**Eukaryotic translation initiation factor 5 (P0706E03.4-1), Oryza sativa**

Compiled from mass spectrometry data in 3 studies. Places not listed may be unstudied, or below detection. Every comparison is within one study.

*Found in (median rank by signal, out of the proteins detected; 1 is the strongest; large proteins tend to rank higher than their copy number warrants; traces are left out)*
seed; #1300 of 6000 (1 study)
leaf; #2200 of 7700 (2 studies, 2000 to 2400)
cultured cells; #1200 of 1900 (1 study)

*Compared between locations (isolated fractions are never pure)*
Oryza sativa; seed vs leaf: 2.1× higher (n=3)